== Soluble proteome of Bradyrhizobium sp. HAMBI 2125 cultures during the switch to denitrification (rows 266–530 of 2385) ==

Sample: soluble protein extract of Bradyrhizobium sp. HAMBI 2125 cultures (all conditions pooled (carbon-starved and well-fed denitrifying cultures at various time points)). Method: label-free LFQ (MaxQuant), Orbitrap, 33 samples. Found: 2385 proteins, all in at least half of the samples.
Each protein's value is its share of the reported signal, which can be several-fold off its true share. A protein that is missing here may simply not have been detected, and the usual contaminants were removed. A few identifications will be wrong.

rank	id	description	share (ppm)	found in
266	376.73.peg.3881_1	ABC transporter, substrate-binding protein (cluster 4, leucine/isoleucine/valine/benzoate)	830	31/33
267	376.73.peg.1264_1	3-hydroxyisobutyrate dehydrogenase (EC 1.1.1.31)	830	33/33
268	376.73.peg.3010_1	Carbon monoxide oxidation accessory protein CoxG	830	33/33
269	376.73.peg.3716_1	ABC transporter, ATP-binding protein (cluster 1, maltose/g3p/polyamine/iron)	830	33/33
270	376.73.peg.3000_1	Alcohol dehydrogenase (EC 1.1.1.1)	830	32/33
271	376.73.peg.6286_1	Cold shock protein of CSP family	830	32/33
272	376.73.peg.1837_1	ABC transporter, substrate-binding protein (cluster 4, leucine/isoleucine/valine/benzoate)	820	32/33
273	376.73.peg.8293_1	UTP--glucose-1-phosphate uridylyltransferase (EC 2.7.7.9)	810	33/33
274	376.73.peg.4947_1	3-hydroxyacyl-CoA dehydrogenase type II	810	33/33
275	376.73.peg.5813_1	Hydroxymethylpyrimidine ABC transporter, substrate-binding component	810	33/33
276	376.73.peg.5683_1	Ubiquinol-cytochrome C reductase iron-sulfur subunit (EC 1.10.2.2)	810	33/33
277	376.73.peg.7678_1	Acetylornithine aminotransferase (EC 2.6.1.11)	810	33/33
278	376.73.peg.6134_1	Periplasmic nitrate reductase (EC 1.7.99.4)	810	33/33
279	376.73.peg.3714_1	Xylonate dehydratase (EC 4.2.1.82)	800	33/33
280	376.73.peg.7882_1	1-deoxy-D-xylulose 5-phosphate synthase (EC 2.2.1.7)	790	33/33
281	376.73.peg.3614_1	NAD-dependent malic enzyme (EC 1.1.1.38)	790	33/33
282	376.73.peg.4474_1	Copper metallochaperone PCu(A)C, inserts Cu(I) into cytochrome oxidase subunit II	790	33/33
283	376.73.peg.1249_1	Inosine-5-monophosphate dehydrogenase (EC 1.1.1.205) / CBS domain	790	33/33
284	376.73.peg.772_1	Acyl carrier protein	790	33/33
285	376.73.peg.1355_1	LSU ribosomal protein L29p (L35e)	780	33/33
286	376.73.peg.5478_1	Transcription termination factor Rho	780	33/33
287	376.73.peg.2850_1	Translation initiation factor 1	780	33/33
288	376.73.peg.3925_1	Omega-amino acid--pyruvate aminotransferase (EC 2.6.1.18)	770	33/33
289	376.73.peg.475_1	Carboxyl-terminal protease (EC 3.4.21.102)	770	33/33
290	376.73.peg.4477_1	Prolyl-tRNA synthetase (EC 6.1.1.15), bacterial type	770	33/33
291	376.73.peg.4342_1	Chaperone protein HtpG	770	33/33
292	376.73.peg.6563_1	LSU ribosomal protein L28p @ LSU ribosomal protein L28p, zinc-independent	770	33/33
293	376.73.peg.6195_1	NAD(P) transhydrogenase subunit beta (EC 1.6.1.2)	770	33/33
294	376.73.peg.6397_1	succinyl-diaminopimelate desuccinylase	760	33/33
295	376.73.peg.6447_1	Quinone oxidoreductase (EC 1.6.5.5)	760	33/33
296	376.73.peg.2965_1	Putative oxidoreductase	760	33/33
297	376.73.peg.7561_1	hypothetical protein	760	33/33
298	376.73.peg.6741_1	Dihydrolipoamide dehydrogenase of pyruvate dehydrogenase complex (EC 1.8.1.4)	760	33/33
299	376.73.peg.4387_1	HflC protein	760	33/33
300	376.73.peg.42_1	Heat shock protein 60 family co-chaperone GroES	750	20/33
301	376.73.peg.3870_1	3-ketoacyl-CoA thiolase (EC 2.3.1.16) @ Acetyl-CoA acetyltransferase (EC 2.3.1.9)	750	33/33
302	376.73.peg.5787_1	4-hydroxy-tetrahydrodipicolinate synthase (EC 4.3.3.7)	740	33/33
303	376.73.peg.7081_1	Phenylalanyl-tRNA synthetase beta chain (EC 6.1.1.20)	740	33/33
304	376.73.peg.1615_1	hypothetical protein	740	33/33
305	376.73.peg.686_1	hypothetical protein	740	33/33
306	376.73.peg.2076_1	ABC transporter, substrate-binding protein (cluster 4, leucine/isoleucine/valine/benzoate)	730	31/33
307	376.73.peg.2750_1	Peptidylprolyl isomerase, FKBP-type (EC 5.2.1.8)	730	33/33
308	376.73.peg.4229_1	ABC transporter, substrate-binding protein (cluster 4, leucine/isoleucine/valine/benzoate)	730	33/33
309	376.73.peg.2183_1	Glutathione-dependent formaldehyde-activating enzyme (EC 4.4.1.22)	730	33/33
310	376.73.peg.5852_1	O-acetylhomoserine sulfhydrylase (EC 2.5.1.49) / O-succinylhomoserine sulfhydrylase (EC 2.5.1.48)	730	33/33
311	376.73.peg.1552_1	hypothetical protein	730	33/33
312	376.73.peg.6635_1	Ribulose-phosphate 3-epimerase (EC 5.1.3.1)	720	33/33
313	376.73.peg.4835_1	Mannose-1-phosphate guanylyltransferase (EC 2.7.7.13) / Mannose-6-phosphate isomerase (EC 5.3.1.8)	710	33/33
314	376.73.peg.8229_1	Argininosuccinate synthase (EC 6.3.4.5)	710	33/33
315	376.73.peg.7824_1	Leucyl-tRNA synthetase (EC 6.1.1.4)	710	33/33
316	376.73.peg.3089_1	Uncharacterized monothiol glutaredoxin ycf64-like	710	33/33
317	376.73.peg.3943_1	Polyketide synthase modules and related proteins	710	23/33
318	376.73.peg.5877_1	Nitrogen regulatory protein P-II	700	33/33
319	376.73.peg.7658_1	3-oxoacyl-[acyl-carrier-protein] synthase, KASII (EC 2.3.1.179)	700	33/33
320	376.73.peg.4388_1	HflK protein	700	33/33
321	376.73.peg.3199_1	IMP cyclohydrolase (EC 3.5.4.10) / Phosphoribosylaminoimidazolecarboxamide formyltransferase (EC 2.1.2.3)	700	33/33
322	376.73.peg.1501_1	Biotin carboxylase (EC 6.3.4.14) / Biotin carboxyl carrier protein	700	33/33
323	376.73.peg.3206_1	2-dehydropantoate 2-reductase (EC 1.1.1.169)	700	33/33
324	376.73.peg.8046_1	ABC transporter, substrate-binding protein (cluster 2, ribose/xylose/arabinose/galactose)	690	32/33
325	376.73.peg.1016_1	Cytochrome c oxidase (cbb3-type) subunit CcoO (EC 1.9.3.1)	690	31/33
326	376.73.peg.6664_1	hypothetical protein	690	33/33
327	376.73.peg.4579_1	Putative Zn-dependent oxidoreductase PA5234	690	33/33
328	376.73.peg.6051_1	Heat shock protein GrpE	690	33/33
329	376.73.peg.2661_1	Protein-L-isoaspartate O-methyltransferase (EC 2.1.1.77)	690	33/33
330	376.73.peg.7236_1	Acryloyl-CoA reductase AcuI/YhdH (EC 1.3.1.84)	690	33/33
331	376.73.peg.3106_1	Metal-dependent amidase/aminoacylase/carboxypeptidase	690	33/33
332	376.73.peg.4169_1	Aerobic carbon monoxide dehydrogenase (quinone), medium chain (EC 1.2.5.3)	690	33/33
333	376.73.peg.7048_1	Hydroxyacylglutathione hydrolase (EC 3.1.2.6)	680	33/33
334	376.73.peg.8306_1	Cytochrome c2	680	33/33
335	376.73.peg.6905_1	Transcriptional regulator, LysR family	680	33/33
336	376.73.peg.3528_1	Phosphoglucosamine mutase (EC 5.4.2.10) / Phosphomannomutase (EC 5.4.2.8)	680	33/33
337	376.73.peg.7660_1	3-oxoacyl-[acyl-carrier protein] reductase (EC 1.1.1.100)	680	33/33
338	376.73.peg.6469_1	Lactam utilization protein LamB	680	33/33
339	376.73.peg.3328_1	Uncharacterized MFS-type transporter	670	33/33
340	376.73.peg.1544_1	Alkyl hydroperoxide reductase subunit C-like protein	670	33/33
341	376.73.peg.4512_1	Galactofuranose ABC transporter, substrate-binding protein	660	33/33
342	376.73.peg.3008_1	Aerobic carbon monoxide dehydrogenase (quinone), medium chain (EC 1.2.5.3)	660	33/33
343	376.73.peg.774_1	3-oxoacyl-[acyl-carrier-protein] synthase II (EC 2.3.1.41)	660	33/33
344	376.73.peg.7241_1	ABC transporter spermidine/putrescine-binding protein	660	33/33
345	376.73.peg.2065_1	TRAP transporter solute receptor, unknown substrate 4	660	33/33
346	376.73.peg.7134_1	DNA protection during starvation protein	660	33/33
347	376.73.peg.3044_1	ABC transporter, substrate-binding protein (cluster 4, leucine/isoleucine/valine/benzoate)	660	33/33
348	376.73.peg.6576_1	Aerobic cobaltochelatase CobS subunit (EC 6.6.1.2)	660	33/33
349	376.73.peg.6411_1	Tripartite tricarboxylate transporter TctC family	660	33/33
350	376.73.peg.7995_1	Propionyl-CoA carboxylase carboxyl transferase subunit (EC 6.4.1.3)	660	33/33
351	376.73.peg.1800_1	hypothetical protein	660	33/33
352	376.73.peg.3611_1	Aspartyl-tRNA synthetase (EC 6.1.1.12) @ Aspartyl-tRNA(Asn) synthetase (EC 6.1.1.23)	660	33/33
353	376.73.peg.5003_1	Possible NADH oxidoreductase	660	33/33
354	376.73.peg.7205_1	ATP-dependent Clp protease ATP-binding subunit ClpX	650	33/33
355	376.73.peg.5568_1	D-3-phosphoglycerate dehydrogenase (EC 1.1.1.95)	650	33/33
356	376.73.peg.4567_1	GTP-binding protein TypA/BipA	650	33/33
357	376.73.peg.6042_1	hypothetical protein	650	33/33
358	376.73.peg.5081_1	ABC transporter, substrate-binding protein (cluster 4, leucine/isoleucine/valine/benzoate)	650	21/33
359	376.73.peg.6206_1	N5-carboxyaminoimidazole ribonucleotide mutase (EC 5.4.99.18)	650	33/33
360	376.73.peg.6561_1	ATP-dependent DNA helicase	650	33/33
361	376.73.peg.7952_1	Cysteine synthase (EC 2.5.1.47)	650	33/33
362	376.73.peg.6656_1	Phosphoribosylaminoimidazole-succinocarboxamide synthase (EC 6.3.2.6)	650	33/33
363	376.73.peg.3577_1	BUG/TctC family periplasmic protein	640	32/33
364	376.73.peg.4703_1	Universal stress protein family, tandem domain	640	32/33
365	376.73.peg.4989_1	Peptidyl-prolyl cis-trans isomerase PpiD (EC 5.2.1.8)	640	33/33
366	376.73.peg.6999_1	Dihydroorotase (EC 3.5.2.3)	640	33/33
367	376.73.peg.4599_1	3-oxoacyl-[acyl-carrier-protein] synthase, KASI (EC 2.3.1.41)	640	33/33
368	376.73.peg.3129_1	Chemotaxis regulator - transmits chemoreceptor signals to flagellar motor components CheY	640	33/33
369	376.73.peg.3777_1	Glutathione S-transferase family protein	640	33/33
370	376.73.peg.775_1	3-oxoacyl-[acyl-carrier-protein] synthase, KASII (EC 2.3.1.179)	640	33/33
371	376.73.peg.3907_1	Biosynthetic Aromatic amino acid aminotransferase beta (EC 2.6.1.57) @ Histidinol-phosphate aminotransferase (EC 2.6.1.9)	640	33/33
372	376.73.peg.5598_1	non-heme haloperoxidase	630	33/33
373	376.73.peg.3208_1	hypothetical protein	630	32/33
374	376.73.peg.5330_1	NADH-ubiquinone oxidoreductase chain D (EC 1.6.5.3)	630	33/33
375	376.73.peg.7058_1	3-methylmercaptopropionyl-CoA dehydrogenase (DmdC)	630	33/33
376	376.73.peg.5569_1	3-ketoacyl-CoA thiolase (EC 2.3.1.16) @ Acetyl-CoA acetyltransferase (EC 2.3.1.9)	630	33/33
377	376.73.peg.3836_1	Formyl-coenzyme A transferase (EC 2.8.3.16)	620	33/33
378	376.73.peg.8294_1	Pyruvate kinase (EC 2.7.1.40)	620	33/33
379	376.73.peg.6053_1	Ribonuclease PH (EC 2.7.7.56)	620	33/33
380	376.73.peg.3485_1	Pyrophosphate-energized proton pump (EC 3.6.1.1)	620	32/33
381	376.73.peg.7661_1	Malonyl CoA-acyl carrier protein transacylase (EC 2.3.1.39)	620	33/33
382	376.73.peg.3920_1	TRAP transporter solute receptor, unknown substrate 6	620	31/33
383	376.73.peg.3151_1	Branched-chain amino acid aminotransferase (EC 2.6.1.42)	620	33/33
384	376.73.peg.6205_1	N5-carboxyaminoimidazole ribonucleotide synthase (EC 6.3.4.18)	620	33/33
385	376.73.peg.492_1	LSU ribosomal protein L21p	620	33/33
386	376.73.peg.8285_1	hypothetical protein	610	18/33
387	376.73.peg.4115_1	Quinone oxidoreductase (EC 1.6.5.5)	610	33/33
388	376.73.peg.788_1	Phosphatidylserine decarboxylase (EC 4.1.1.65)	610	33/33
389	376.73.peg.8430_1	putative oligosaccharide deacetylase	610	33/33
390	376.73.peg.5833_1	hypothetical protein	600	33/33
391	376.73.peg.3712_1	Dehydrogenases with different specificities (related to short-chain alcohol dehydrogenases)	600	33/33
392	376.73.peg.2712_1	NADH:flavin oxidoreductase/NADH oxidase	600	33/33
393	376.73.peg.5825_1	Tryptophan synthase beta chain (EC 4.2.1.20)	600	33/33
394	376.73.peg.6909_1	Transcription elongation factor GreA	590	33/33
395	376.73.peg.2031_1	Histone-like bacterial DNA-binding protein	590	33/33
396	376.73.peg.3248_1	RecA protein	590	33/33
397	376.73.peg.5452_1	hypothetical protein	590	33/33
398	376.73.peg.3602_1	Aminotransferase, class III	580	33/33
399	376.73.peg.4993_1	CTP synthase (EC 6.3.4.2)	580	33/33
400	376.73.peg.2581_1	Glutaryl-CoA dehydrogenase (EC 1.3.8.6)	580	33/33
401	376.73.peg.7471_1	Glycyl-tRNA synthetase beta chain (EC 6.1.1.14)	580	33/33
402	376.73.peg.7470_1	Glycyl-tRNA synthetase alpha chain (EC 6.1.1.14)	580	33/33
403	376.73.peg.7499_1	Cell division protein FtsH	580	33/33
404	376.73.peg.5449_1	Ferredoxin, 2Fe-2S	580	33/33
405	376.73.peg.6050_1	Nicotinamidase (EC 3.5.1.19)	580	33/33
406	376.73.peg.6423_1	Ribonuclease D related protein	580	33/33
407	376.73.peg.3233_1	Two-component transcriptional response regulator, LuxR family	570	33/33
408	376.73.peg.1311_1	SAM-dependent methyltransferase	570	33/33
409	376.73.peg.7703_1	Energy-dependent translational throttle protein EttA	570	33/33
410	376.73.peg.6665_1	Threonyl-tRNA synthetase (EC 6.1.1.3)	570	33/33
411	376.73.peg.2526_1	D-malate dehydrogenase [decarboxylating] (EC 1.1.1.83)	570	33/33
412	376.73.peg.4014_1	ABC transporter, substrate-binding protein (cluster 1, maltose/g3p/polyamine/iron)	570	33/33
413	376.73.peg.5947_1	Putative oxidoreductase	570	33/33
414	376.73.peg.6043_1	Orotidine 5-phosphate decarboxylase (EC 4.1.1.23)	570	33/33
415	376.73.peg.7828_1	Periplasmic thiol:disulfide interchange protein DsbA	570	33/33
416	376.73.peg.7304_1	3-hydroxyacyl-[acyl-carrier-protein] dehydratase, FabZ form (EC 4.2.1.59)	570	33/33
417	376.73.peg.5679_1	Anthranilate synthase, aminase component (EC 4.1.3.27) / Anthranilate synthase, amidotransferase component (EC 4.1.3.27)	570	33/33
418	376.73.peg.3742_1	hypothetical protein	560	32/33
419	376.73.peg.5719_1	FIG138056: a glutathione-dependent thiol reductase	560	33/33
420	376.73.peg.4949_1	ABC transporter, substrate-binding protein (cluster 4, leucine/isoleucine/valine/benzoate)	560	33/33
421	376.73.peg.1853_1	ABC transporter, substrate-binding protein (cluster 4, leucine/isoleucine/valine/benzoate)	560	33/33
422	376.73.peg.6038_1	2-C-methyl-D-erythritol 4-phosphate cytidylyltransferase (EC 2.7.7.60) / 2-C-methyl-D-erythritol 2,4-cyclodiphosphate synthase (EC 4.6.1.12)	560	33/33
423	376.73.peg.3340_1	Outer-membrane immunogenic protein	560	33/33
424	376.73.peg.5053_1	Bis(5-nucleosyl)-tetraphosphatase (asymmetrical) (EC 3.6.1.17)	560	33/33
425	376.73.peg.1324_1	UDP-glucose 4-epimerase (EC 5.1.3.2)	560	33/33
426	376.73.peg.4165_1	Quino(hemo)protein alcohol dehydrogenase, PQQ-dependent (EC 1.1.2.8)	550	33/33
427	376.73.peg.5451_1	Thioredoxin reductase (EC 1.8.1.9)	550	33/33
428	376.73.peg.7379_1	Putative aminotransferase	550	33/33
429	376.73.peg.7059_1	3-ketoacyl-CoA thiolase (EC 2.3.1.16) @ Acetyl-CoA acetyltransferase (EC 2.3.1.9)	550	33/33
430	376.73.peg.5332_1	NADH-ubiquinone oxidoreductase chain E (EC 1.6.5.3)	550	33/33
431	376.73.peg.4511_1	predicted 2-keto-3-deoxyxylonate dehydratase	550	33/33
432	376.73.peg.4729_1	Serine--glyoxylate aminotransferase (EC 2.6.1.45)	540	33/33
433	376.73.peg.459_1	Acetoin(diacetyl) reductase	540	33/33
434	376.73.peg.4894_1	Putative NADP-dependent oxidoreductase PA1648	540	33/33
435	376.73.peg.4991_1	Triosephosphate isomerase (EC 5.3.1.1)	530	33/33
436	376.73.peg.7360_1	Succinate dehydrogenase iron-sulfur protein (EC 1.3.5.1)	530	33/33
437	376.73.peg.6457_1	Quinone oxidoreductase (EC 1.6.5.5)	530	33/33
438	376.73.peg.973_1	Beta-lactamase class C-like and penicillin binding proteins (PBPs) superfamily	530	33/33
439	376.73.peg.4283_1	Glutamyl-tRNA synthetase (EC 6.1.1.17)	530	33/33
440	376.73.peg.2931_1	Dehydrogenases with different specificities (related to short-chain alcohol dehydrogenases)	530	33/33
441	376.73.peg.2327_1	Amidase family protein bll0246	530	33/33
442	376.73.peg.5329_1	NADH-ubiquinone oxidoreductase chain C (EC 1.6.5.3)	520	33/33
443	376.73.peg.6506_1	Segregation and condensation protein B	520	33/33
444	376.73.peg.755_1	ABC transporter, substrate-binding protein (cluster 4, leucine/isoleucine/valine/benzoate)	520	33/33
445	376.73.peg.2524_1	Amidase (EC 3.5.1.4)	520	33/33
446	376.73.peg.6910_1	Carbamoyl-phosphate synthase large chain (EC 6.3.5.5)	520	33/33
447	376.73.peg.7983_1	Long-chain-fatty-acid--CoA ligase (EC 6.2.1.3)	520	33/33
448	376.73.peg.4695_1	ABC transporter, substrate-binding protein (cluster 4, leucine/isoleucine/valine/benzoate)	520	33/33
449	376.73.peg.1329_1	SAM-dependent methyltransferase	520	33/33
450	376.73.peg.3722_1	4-hydroxy-2-oxoglutarate aldolase (EC 4.1.3.16) @ 2-dehydro-3-deoxyphosphogluconate aldolase (EC 4.1.2.14)	520	33/33
451	376.73.peg.8529_1	Flagellar cap protein FliD	520	33/33
452	376.73.peg.2658_1	Valyl-tRNA synthetase (EC 6.1.1.9)	510	33/33
453	376.73.peg.3888_1	3-hydroxybutyryl-CoA dehydrogenase (EC 1.1.1.157)	510	33/33
454	376.73.peg.3974_1	gluconolactonase protein family	510	33/33
455	376.73.peg.3873_1		510	33/33
456	376.73.peg.1728_1	ABC transporter, substrate-binding protein (cluster 2, ribose/xylose/arabinose/galactose)	510	27/33
457	376.73.peg.1317_1	hypothetical protein	510	33/33
458	376.73.peg.8256_1	hypothetical protein	500	33/33
459	376.73.peg.7776_1	TldE protein, part of TldE/TldD proteolytic complex	500	33/33
460	376.73.peg.3361_1	Tol-Pal system beta propeller repeat protein TolB	500	33/33
461	376.73.peg.6226_1	3-isopropylmalate dehydratase small subunit (EC 4.2.1.33)	500	33/33
462	376.73.peg.7676_1	Phosphate regulon transcriptional regulatory protein PhoB (SphR)	500	32/33
463	376.73.peg.5928_1	CarD-like transcriptional regulator	500	33/33
464	376.73.peg.4379_1	Acetolactate synthase small subunit (EC 2.2.1.6)	500	33/33
465	376.73.peg.2754_1	Gamma-glutamyltranspeptidase (EC 2.3.2.2) @ Glutathione hydrolase (EC 3.4.19.13)	500	33/33
466	376.73.peg.5649_1	hypothetical protein	500	33/33
467	376.73.peg.1239_1	GMP synthase [glutamine-hydrolyzing], amidotransferase subunit (EC 6.3.5.2) / GMP synthase [glutamine-hydrolyzing], ATP pyrophosphatase subunit (EC 6.3.5.2)	490	33/33
468	376.73.peg.3482_1	6,7-dimethyl-8-ribityllumazine synthase (EC 2.5.1.78)	490	33/33
469	376.73.peg.6701_1	Enoyl-[acyl-carrier-protein] reductase	490	33/33
470	376.73.peg.8134_1	Protein of unknown function DUF541	490	33/33
471	376.73.peg.3127_1	Isoleucyl-tRNA synthetase (EC 6.1.1.5)	490	33/33
472	376.73.peg.7690_1	ABC transporter, substrate-binding protein (cluster 5, nickel/peptides/opines)	490	33/33
473	376.73.peg.5860_1	Antibiotic biosynthesis monooxygenase	480	33/33
474	376.73.peg.6922_1	Transketolase (EC 2.2.1.1)	480	33/33
475	376.73.peg.2085_1	Dna binding response regulator PrrA (RegA)	480	33/33
476	376.73.peg.7739_1	Alcohol dehydrogenase	480	33/33
477	376.73.peg.7477_1	Malonamidase E2	480	33/33
478	376.73.peg.6113_1	hypothetical protein	480	33/33
479	376.73.peg.7922_1	CBS domain protein	480	30/33
480	376.73.peg.6510_1	Seryl-tRNA synthetase (EC 6.1.1.11)	480	33/33
481	376.73.peg.3210_1	FIG000875: Thioredoxin domain-containing protein EC-YbbN	480	33/33
482	376.73.peg.4786_1	D-Lactate dehydrogenase, cytochrome c-dependent (EC 1.1.2.4)	470	33/33
483	376.73.peg.5801_1	NAD-dependent malic enzyme (EC 1.1.1.38)	470	33/33
484	376.73.peg.3403_1	RidA/YER057c/UK114 superfamily, group 2, YoaB-like protein	470	33/33
485	376.73.peg.3837_1	Oxalyl-CoA decarboxylase (EC 4.1.1.8)	470	33/33
486	376.73.peg.5881_1	Acetyl-CoA synthetase (EC 6.2.1.1)	470	33/33
487	376.73.peg.3321_1	ATP synthase F0 sector subunit b (EC 3.6.3.14)	470	33/33
488	376.73.peg.4600_1	3-hydroxyacyl-[acyl-carrier-protein] dehydratase, FabA form (EC 4.2.1.59) @ Trans-2-decenoyl-[acyl-carrier-protein] isomerase (EC 5.3.3.14)	470	33/33
489	376.73.peg.1157_1	hypothetical protein	470	33/33
490	376.73.peg.6747_1	Glutamate N-acetyltransferase (EC 2.3.1.35) @ N-acetylglutamate synthase (EC 2.3.1.1)	470	33/33
491	376.73.peg.7204_1	ATP-dependent protease La (EC 3.4.21.53) Type I	470	33/33
492	376.73.peg.7366_1	Long-chain-fatty-acid--CoA ligase (EC 6.2.1.3)	470	33/33
493	376.73.peg.7843_1	Electron transfer flavoprotein-ubiquinone oxidoreductase (EC 1.5.5.1)	470	33/33
494	376.73.peg.5334_1	NADH-ubiquinone oxidoreductase chain F (EC 1.6.5.3)	470	33/33
495	376.73.peg.3159_1	Ribose-phosphate pyrophosphokinase (EC 2.7.6.1)	470	33/33
496	376.73.peg.4167_1	Aerobic carbon monoxide dehydrogenase (quinone), small chain (EC 1.2.5.3)	470	30/33
497	376.73.peg.6502_1	Arginyl-tRNA synthetase (EC 6.1.1.19)	470	33/33
498	376.73.peg.7302_1	Acyl-[acyl-carrier-protein]--UDP-N-acetylglucosamine O-acyltransferase (EC 2.3.1.129)	460	32/33
499	376.73.peg.2679_1	Cystathionine beta-synthase (EC 4.2.1.22)	460	33/33
500	376.73.peg.7306_1	Outer membrane protein assembly factor YaeT	460	33/33
501	376.73.peg.1822_1	hypothetical protein	460	28/33
502	376.73.peg.6430_1	NAD-dependent epimerase/dehydratase	460	33/33
503	376.73.peg.6980_1	Tripartite tricarboxylate transporter TctC family	460	33/33
504	376.73.peg.3840_1	hypothetical protein	460	33/33
505	376.73.peg.7122_1	Biotin carboxyl carrier protein of acetyl-CoA carboxylase	460	33/33
506	376.73.peg.7074_1	Translation initiation factor 3	460	33/33
507	376.73.peg.3856_1	Prephenate dehydratase-associated ABC transporter, substrate-binding protein	450	33/33
508	376.73.peg.3592_1	Phosphoribosylformylglycinamidine cyclo-ligase (EC 6.3.3.1)	450	33/33
509	376.73.peg.7522_1	Glutamate synthase	450	33/33
510	376.73.peg.6749_1	Protein translocase subunit SecA	450	33/33
511	376.73.peg.4633_1	Hydrolase SMc00528, alpha/beta fold family	450	33/33
512	376.73.peg.6822_1	Protein translocase subunit YajC	450	33/33
513	376.73.peg.2913_1	Enoyl-CoA hydratase (EC 4.2.1.17)	450	33/33
514	376.73.peg.6687_1	DNA gyrase subunit A (EC 5.99.1.3)	450	33/33
515	376.73.peg.6632_1	hypothetical protein	450	33/33
516	376.73.peg.4330_1	3-hydroxyacyl-CoA dehydrogenase [isoleucine degradation] (EC 1.1.1.35)	450	33/33
517	376.73.peg.6869_1	(E)-4-hydroxy-3-methylbut-2-enyl-diphosphate synthase (flavodoxin) (EC 1.17.7.3)	450	33/33
518	376.73.peg.6880_1	Glutamine--fructose-6-phosphate aminotransferase [isomerizing] (EC 2.6.1.16)	450	33/33
519	376.73.peg.6177_1	ABC transporter, substrate-binding protein (cluster 5, nickel/peptides/opines)	450	33/33
520	376.73.peg.8190_1	ABC transporter, substrate-binding protein (cluster 5, nickel/peptides/opines)	440	33/33
521	376.73.peg.5543_1	Heme-degrading monooxygenase, staphylobilin-producing (EC 1.14.99.48)	440	32/33
522	376.73.peg.5494_1	Imidazoleglycerol-phosphate dehydratase (EC 4.2.1.19)	440	33/33
523	376.73.peg.5005_1	Chromate reductase (EC 1.6.5.2)	440	33/33
524	376.73.peg.8442_1	putative L-proline 4-hydroxylase	440	33/33
525	376.73.peg.4820_1	Transcriptional regulator, AsnC family	440	33/33
526	376.73.peg.4122_1	hypothetical protein	440	33/33
527	376.73.peg.5824_1	Tryptophan synthase alpha chain (EC 4.2.1.20)	440	33/33
528	376.73.peg.8132_1	Dihydrolipoamide acetyltransferase component of pyruvate dehydrogenase complex (EC 2.3.1.12)	440	33/33
529	376.73.peg.8085_1	BUG/TctC family periplasmic protein	440	32/33
530	376.73.peg.6162_1	Peroxiredoxin OsmC (EC 1.11.1.15)	440	33/33